Title: Rattus norvegicus Metal transporter (Cnnm3) [D4ACK7]

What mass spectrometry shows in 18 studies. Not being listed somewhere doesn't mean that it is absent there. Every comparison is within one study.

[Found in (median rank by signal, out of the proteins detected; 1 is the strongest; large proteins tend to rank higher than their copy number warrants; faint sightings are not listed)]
  kidney | no. 2200 of 7600 (2 studies, 1700 to 2800)
  neurointermediate lobe of pituitary | no. 2200 of 7400 (2 studies, 1500 to 2900)
  R28 cells | no. 2000 of 4200 (1 study)
  kidney tubules | no. 2700 of 5900 (1 study)
  glomerulus | no. 2900 of 6200 (1 study)
  hippocampus | no. 3700 of 8000 (3 studies, 3600 to 5300)
  INS-1 cells | no. 3000 of 5000 (1 study)
  heart | no. 3900 of 6500 (2 studies, 3700 to 4200)
  heart primordium | no. 4400 of 7200 (1 study)
  frontal cortex | no. 4300 of 6700 (1 study)
  cultured neuronal cells | no. 4300 of 6300 (1 study)
  bone marrow mesenchymal stromal cells | no. 4800 of 7300 (1 study)
  INS-1E cells | no. 6100 of 10000 (1 study)

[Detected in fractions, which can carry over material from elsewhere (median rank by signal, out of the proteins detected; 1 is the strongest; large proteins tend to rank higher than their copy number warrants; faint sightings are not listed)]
  L6 myoblasts, membranes | no. 1400 of 6200 (1 study)

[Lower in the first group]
  rat INS-1E insulinoma cells | thapsigargin 200 nM (16 h) vs untreated | 1.7-fold (n=2)
  rat INS-1E insulinoma cells | thapsigargin 200 nM (24 h) vs untreated | 1.9-fold (n=2)
  membrane-enriched fraction of rat L6 myoblast cell line differentiated into myotubes | 7-day myotubes vs undifferentiated myoblasts | 1.8-fold (n=3)

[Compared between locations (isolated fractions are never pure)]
  Rattus norvegicus INS-1E cells | membrane fraction vs total lysate | 1.7-fold higher (n=3)
  Rattus norvegicus INS-1E cells | nucleus vs total lysate | 1.7-fold higher (n=3)